Threonylcarbamoyl-AMP synthase (SAOUHSC_02357) in Staphylococcus aureus

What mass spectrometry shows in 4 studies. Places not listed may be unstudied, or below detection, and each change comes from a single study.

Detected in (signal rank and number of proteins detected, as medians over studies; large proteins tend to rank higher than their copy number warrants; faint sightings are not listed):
cultured cells — #970 of 1600 (4 studies, 840 to 1100)

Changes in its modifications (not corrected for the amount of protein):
Y182 phosphorylation (Q2FWE2): Staphylococcus aureus cultures exposed to acidic DMEM | stp deletion vs wild type | quantified only in wild type (n=4)
Y182 phosphorylation (Q2FWE2): Staphylococcus aureus cultures exposed to acidic DMEM | pknB deletion vs wild type | 2× higher (n=4)